Title: PIP2 36:3

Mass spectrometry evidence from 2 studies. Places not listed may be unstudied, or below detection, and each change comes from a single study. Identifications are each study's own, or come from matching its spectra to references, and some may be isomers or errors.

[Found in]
  A549-ACE2 cells (Homo sapiens)  1 study
  cerebral cortex (Mus musculus)  1 study
  embryonic brain hemisphere (Mus musculus)  1 study

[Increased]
  embryonic brain cortex of C57BL/6N mice; Mboat7 knockout vs heterozygous, at E11.5: 2× (n=3)
  embryonic brain cortex of C57BL/6N mice; E13.5 vs E12.5, Mboat7 heterozygous: 2.3× (n=3)

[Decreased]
  cultured embryonic E12.5 brain hemispheres of mice; Sevenin-1 vs DMSO: 1.6× (n=5)